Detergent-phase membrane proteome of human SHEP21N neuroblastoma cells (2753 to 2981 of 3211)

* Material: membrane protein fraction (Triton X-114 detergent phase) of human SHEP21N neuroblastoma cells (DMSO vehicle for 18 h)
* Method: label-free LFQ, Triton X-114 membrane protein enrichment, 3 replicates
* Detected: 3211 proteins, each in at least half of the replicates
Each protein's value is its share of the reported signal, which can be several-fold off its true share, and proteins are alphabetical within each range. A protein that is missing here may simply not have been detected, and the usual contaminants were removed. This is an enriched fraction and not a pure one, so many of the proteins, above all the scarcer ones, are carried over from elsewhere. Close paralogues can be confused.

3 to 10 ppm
ABHD17A (Alpha/beta hydrolase domain-containing protein 17A); ACACA (Acetyl-CoA carboxylase 1); AFG2A (ATPase family gene 2 protein homolog A); AGAP1 (Arf-GAP with GTPase, ANK repeat and PH domain-containing protein 1); AK4 (Adenylate kinase 4, mitochondrial); ALAS1 (5-aminolevulinate synthase, non-specific, mitochondrial); ALG12 (Dol-P-Man:Man(7)GlcNAc(2)-PP-Dol alpha-1,6-mannosyltransferase); AMIGO2 (Amphoterin-induced protein 2); ANTXR1 (Anthrax toxin receptor 1); AP3B1 (AP-3 complex subunit beta-1); AP3M1 (AP-3 complex subunit mu-1); APEX1 (DNA repair nuclease/redox regulator APEX1); ARAP1 (Arf-GAP with Rho-GAP domain, ANK repeat and PH domain-containing protein 1); ARHGEF1 (Rho guanine nucleotide exchange factor 1); ARHGEF10 (Rho guanine nucleotide exchange factor 10).
ARL2BP (ADP-ribosylation factor-like protein 2-binding protein); ARMC5 (Armadillo repeat-containing protein 5); ATP8B2 (Phospholipid-transporting ATPase ID); BACE1 (Beta-secretase 1); BMPR1A (Bone morphogenetic protein receptor type-1A); BOLA2 (BolA-like protein 2); C17orf75 (Protein Njmu-R1); CAMSAP2 (Calmodulin-regulated spectrin-associated protein 2); CAPN1 (Calpain-1 catalytic subunit); CARHSP1 (Calcium-regulated heat-stable protein 1); CD82 (CD82 antigen); CDH2 (Cadherin-2); CLNS1A (Methylosome subunit pICln); CNDP2 (Cytosolic non-specific dipeptidase); CNOT10 (CCR4-NOT transcription complex subunit 10).
CRKL (Crk-like protein); CSDE1 (Cold shock domain-containing protein E1); CSNK2B (Casein kinase II subunit beta); CTDSPL2 (CTD small phosphatase-like protein 2); CTU2 (Cytoplasmic tRNA 2-thiolation protein 2); CUL4A (Cullin-4A); DCAF1 (DDB1- and CUL4-associated factor 1); DCP1B (mRNA-decapping enzyme 1B); DDX47 (Probable ATP-dependent RNA helicase DDX47); DECR1 (2,4-dienoyl-CoA reductase [(3E)-enoyl-CoA-producing], mitochondrial); DHRS13 (Dehydrogenase/reductase SDR family member 13); DIPK1A (Divergent protein kinase domain 1A); DNAJB11 (DnaJ homolog subfamily B member 11); DNAJB2 (DnaJ homolog subfamily B member 2); DOHH (Deoxyhypusine hydroxylase).
DSTYK (Dual serine/threonine and tyrosine protein kinase); DUT (Deoxyuridine 5'-triphosphate nucleotidohydrolase, mitochondrial); EFHD2/EFHD1 (EF-hand domain-containing protein D2); EIF3H (Eukaryotic translation initiation factor 3 subunit H); EIF5 (Eukaryotic translation initiation factor 5); ELOVL6 (Very long chain fatty acid elongase 6); FARS2 (Phenylalanine--tRNA ligase, mitochondrial); FBXO17 (F-box only protein 17); FBXO44 (F-box only protein 44); FBXO9 (F-box only protein 9); FRRS1 (Ferric-chelate reductase 1); FTSJ1 (tRNA (cytidine(32)/guanosine(34)-2'-O)-methyltransferase); FZD2/FZD7 (Frizzled-2); G3BP1 (Ras GTPase-activating protein-binding protein 1); GATD1 (Glutamine amidotransferase-like class 1 domain-containing protein 1).
GCNT1 (Beta-1,3-galactosyl-O-glycosyl-glycoprotein beta-1,6-N-acetylglucosaminyltransferase); GGA2 (ADP-ribosylation factor-binding protein GGA2); GJC1 (Gap junction gamma-1 protein); GLE1 (mRNA export factor GLE1); GOLM1 (Golgi membrane protein 1); GRAMD4 (GRAM domain-containing protein 4); GSR (Glutathione reductase, mitochondrial); GSTM2 (Glutathione S-transferase Mu 2); GTF3C5 (General transcription factor 3C polypeptide 5); GTPBP10 (GTP-binding protein 10); GUSB (Beta-glucuronidase); GXYLT1 (Glucoside xylosyltransferase 1); HAUS6 (HAUS augmin-like complex subunit 6); HELZ (Probable helicase with zinc finger domain); HGSNAT (Heparan-alpha-glucosaminide N-acetyltransferase).
HMGA1 (High mobility group protein HMG-I/HMG-Y); HNRNPA2B1 (Heterogeneous nuclear ribonucleoproteins A2/B1); HNRNPC (Heterogeneous nuclear ribonucleoproteins C1/C2); HYAL2 (Hyaluronidase-2); IFIT5 (Interferon-induced protein with tetratricopeptide repeats 5); IFT27 (Intraflagellar transport protein 27 homolog); IKBKB (Inhibitor of nuclear factor kappa-B kinase subunit beta); INPPL1 (Phosphatidylinositol 3,4,5-trisphosphate 5-phosphatase 2); INTS3 (Integrator complex subunit 3); INTS6 (Integrator complex subunit 6); IP6K1 (Inositol hexakisphosphate kinase 1); ISOC2 (Isochorismatase domain-containing protein 2); IVD (Isovaleryl-CoA dehydrogenase, mitochondrial); KIF5B (Kinesin-1 heavy chain); LRRC8D (Volume-regulated anion channel subunit LRRC8D).
MAD2L2 (Mitotic spindle assembly checkpoint protein MAD2B); MAP3K2 (Mitogen-activated protein kinase kinase kinase 2); MAPRE3 (Microtubule-associated protein RP/EB family member 3); MAU2 (MAU2 chromatid cohesion factor homolog); MCM6 (DNA replication licensing factor MCM6); MED30 (Mediator of RNA polymerase II transcription subunit 30); MED8 (Mediator of RNA polymerase II transcription subunit 8); MEMO1 (Protein MEMO1); MFSD8 (Major facilitator superfamily domain-containing protein 8); MGAT2 (Alpha-1,6-mannosyl-glycoprotein 2-beta-N-acetylglucosaminyltransferase); MIGA1 (Mitoguardin 1); MKLN1 (Muskelin); MRE11 (Double-strand break repair protein MRE11); MREG (Melanoregulin); MRPL10 (Large ribosomal subunit protein uL10m).
MRPL24 (Large ribosomal subunit protein uL24m); MRPL39 (Large ribosomal subunit protein mL39); MRPS22 (Small ribosomal subunit protein mS22); MSI2 (RNA-binding protein Musashi homolog 2); MTERF3 (Transcription termination factor 3, mitochondrial); MTG2 (Mitochondrial ribosome-associated GTPase 2); MTMR14 (Phosphatidylinositol-3,5-bisphosphate 3-phosphatase MTMR14); MVP (Major vault protein); MYG1 (MYG1 exonuclease); NAA35 (N-alpha-acetyltransferase 35, NatC auxiliary subunit); NARS2 (Asparaginyl-tRNA synthetase); NBEAL1 (Neurobeachin-like protein 1); NCS1 (Neuronal calcium sensor 1); NDC80 (Kinetochore protein NDC80 homolog); NDUFB7 (NADH dehydrogenase [ubiquinone] 1 beta subcomplex subunit 7).
NDUFV2 (NADH dehydrogenase [ubiquinone] flavoprotein 2, mitochondrial); NECTIN1 (Nectin-1); NOL6 (Nucleolar protein 6); NOL9 (Polynucleotide 5'-hydroxyl-kinase NOL9); NR2F6 (Nuclear receptor subfamily 2 group F member 6); NRG1 (Pro-neuregulin-1, membrane-bound isoform); NRM (Nurim); NUDT4B/NUDT4 (Diphosphoinositol polyphosphate phosphohydrolase NUDT4B); NUFIP2 (FMR1-interacting protein NUFIP2); NUP58 (Nucleoporin p58/p45); NUP88 (Nuclear pore complex protein Nup88); OBSCN (Obscurin); ORC2 (Origin recognition complex subunit 2); OXNAD1 (Oxidoreductase NAD-binding domain-containing protein 1); PAQR3 (Progestin and adipoQ receptor family member 3).
PARK7 (Parkinson disease protein 7); PEX12 (Peroxisome assembly protein 12); PEX26 (Peroxisome assembly protein 26); PEX5 (Peroxisomal targeting signal 1 receptor); PFAS (Phosphoribosylformylglycinamidine synthase); PICALM (Phosphatidylinositol-binding clathrin assembly protein); PIGB (GPI alpha-1,2-mannosyltransferase 3); PLXNA1 (Plexin-A1); PM20D2 (Xaa-Arg dipeptidase); POLD3 (DNA polymerase delta subunit 3); POLR1C (DNA-directed RNA polymerases I and III subunit RPAC1); PPP4C (Serine/threonine-protein phosphatase 4 catalytic subunit); PPP6R2 (Serine/threonine-protein phosphatase 6 regulatory subunit 2); PRKAB1 (5'-AMP-activated protein kinase subunit beta-1); PRKACA (cAMP-dependent protein kinase catalytic subunit alpha).
PRKAG2 (5'-AMP-activated protein kinase subunit gamma-2); PRMT9 (Protein arginine N-methyltransferase 9); PRPF38A (Pre-mRNA-splicing factor 38A); PSAP (Prosaposin); PSMA6 (Proteasome subunit alpha type-6); PSMD4 (26S proteasome non-ATPase regulatory subunit 4); PXN (Paxillin); RAB11FIP1 (Rab11 family-interacting protein 1); RAB28 (Ras-related protein Rab-28); RAD51 (DNA repair protein RAD51 homolog 1); RBBP4 (Histone-binding protein RBBP4); RCC2 (Protein RCC2); RHBDF2 (Inactive rhomboid protein 2); RIMOC1 (RAB7A-interacting MON1-CCZ1 complex subunit 1); RIOK1 (Serine/threonine-protein kinase RIO1).
RNH1 (Ribonuclease inhibitor); RSU1 (Ras suppressor protein 1); SARAF (Store-operated calcium entry-associated regulatory factor); SDC4 (Syndecan-4); SEH1L (Nucleoporin SEH1); SEL1L (Protein sel-1 homolog 1); SEPTIN9 (Septin-9); SF3B2 (Splicing factor 3B subunit 2); SF3B3 (Splicing factor 3B subunit 3); SH2B1 (SH2B adapter protein 1); SHC1 (SHC-transforming protein 1); SKIC8 (Superkiller complex protein 8); SLC18B1 (MFS-type transporter SLC18B1); SLC25A30 (Kidney mitochondrial carrier protein 1); SLC25A38 (Mitochondrial glycine transporter).
SLC35C2 (Solute carrier family 35 member C2); SLC47A1 (Multidrug and toxin extrusion protein 1); SLITRK5 (SLIT and NTRK-like protein 5); SMAD1/SMAD5 (Mothers against decapentaplegic homolog 1); SMPD1 (Sphingomyelin phosphodiesterase); SNRPD1 (Small nuclear ribonucleoprotein Sm D1); SNW1 (SNW domain-containing protein 1); SPECC1 (Cytospin-B); ST13P4/ST13/ST13P5 (Putative protein FAM10A4); ST3GAL2 (CMP-N-acetylneuraminate-beta-galactosamide-alpha-2,3-sialyltransferase 2); ST3GAL4 (CMP-N-acetylneuraminate-beta-galactosamide-alpha-2,3-sialyltransferase 4); ST6GALNAC3 (Alpha-N-acetylgalactosaminide alpha-2,6-sialyltransferase 3); STK17A (Serine/threonine-protein kinase 17A); STK39 (STE20/SPS1-related proline-alanine-rich protein kinase); STX11 (Syntaxin-11).
SUCLG1 (Succinate--CoA ligase [ADP/GDP-forming] subunit alpha, mitochondrial); SUPT16H (FACT complex subunit SPT16); TALDO1 (Transaldolase); TARS1 (Threonine--tRNA ligase 1, cytoplasmic); TEX2 (Testis-expressed protein 2); TIGAR (Fructose-2,6-bisphosphatase TIGAR); TKT (Transketolase); TMEM185B (Transmembrane protein 185B); TMEM248 (Transmembrane protein 248); TMEM51 (Transmembrane protein 51); TMEM59 (Transmembrane protein 59); TNFRSF1A (Tumor necrosis factor receptor superfamily member 1A); TPGS1 (Tubulin polyglutamylase complex subunit 1); TRIM25 (E3 ubiquitin/ISG15 ligase TRIM25); TRIO (Triple functional domain protein).
TRNT1 (CCA tRNA nucleotidyltransferase 1, mitochondrial); TSG101 (Tumor susceptibility gene 101 protein); TSNAX (Translin-associated protein X); TSPAN33 (Tetraspanin-33); TTC7B (Tetratricopeptide repeat protein 7B); TXLNA (Alpha-taxilin); UBE4B (Ubiquitin conjugation factor E4 B); UBXN6 (UBX domain-containing protein 6); UGT8 (2-hydroxyacylsphingosine 1-beta-galactosyltransferase); USP3 (Ubiquitin carboxyl-terminal hydrolase 3); VCPIP1 (Deubiquitinating protein VCPIP1); VLDLR (Very low-density lipoprotein receptor); VPS28 (Vacuolar protein sorting-associated protein 28 homolog); WDR36 (WD repeat-containing protein 36); WDR77 (Methylosome protein WDR77).
YAE1 (Protein YAE1 homolog); ZDHHC21 (Palmitoyltransferase ZDHHC21); ZFYVE27 (Protrudin); ZNG1B/ZNG1A (Zinc-regulated GTPase metalloprotein activator 1B).